D-methionine ABC transporter membrane protein (PA5504), Pseudomonas aeruginosa

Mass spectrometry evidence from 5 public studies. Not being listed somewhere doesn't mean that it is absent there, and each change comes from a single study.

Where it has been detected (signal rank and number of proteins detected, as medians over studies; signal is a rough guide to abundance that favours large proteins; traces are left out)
* cultured cells (Pseudomonas aeruginosa with Pseudomonas phage WCHPA-P1) — no. 690 of 3400 (1 study)
* cultured cells (Pseudomonas aeruginosa with Pseudomonas phage phiKZ) — no. 1200 of 2700 (1 study)
* cultured cells — no. 2200 of 3400 (2 studies, 1600 to 2900)

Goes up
* Pseudomonas aeruginosa clinical isolate LESB58 grown in cation-adjusted Mueller-Hinton broth; carbenicillin (4 h) vs untreated 4 h control: 2.4x (n=4)
* Pseudomonas aeruginosa PAO1 cells; 10 µM D3 vs DMSO: 1.8x (n=4)